miaA – tRNA dimethylallyltransferase, Escherichia coli

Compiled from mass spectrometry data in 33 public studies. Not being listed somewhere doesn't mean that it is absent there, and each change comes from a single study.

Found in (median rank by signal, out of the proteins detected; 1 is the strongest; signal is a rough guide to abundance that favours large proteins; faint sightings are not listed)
- cultured cells (Escherichia coli with Escherichia virus T7)  #930 of 2700 (1 study)
- cultured cells  #1100 of 2100 (28 studies, middle half 960 to 1300)
- cultured cells (Escherichia coli with Escherichia phage hildybeyeler)  #1500 of 2400 (1 study)
- biofilm  #1600 of 2500 (1 study)

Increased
- MiaA overexpression vs empty vector, both with 1 mM IPTG [extraintestinal pathogenic Escherichia coli strain UTI89 grown in LB to mid-log phase]: 1700x (n=3)
- 5x rnpA49 amplification vs rnpA49 parent, both at 40 C [Escherichia coli K-12 MG1655 cultures]: 1.4x (n=2)

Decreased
- periplasmic hGH production (Hbp signal peptide) vs empty vector [Escherichia coli W3110 Δrha cells carrying a rhamnose-inducible expression vector, grown in LB]: quantified only in empty vector (n=3)
- periplasmic hGH production (OmpA signal peptide) vs empty vector [Escherichia coli W3110 Δrha cells carrying a rhamnose-inducible expression vector, grown in LB]: quantified only in empty vector (n=3)
- periplasmic hGH production (PhoA signal peptide) vs empty vector [Escherichia coli W3110 Δrha cells carrying a rhamnose-inducible expression vector, grown in LB]: quantified only in empty vector (n=3)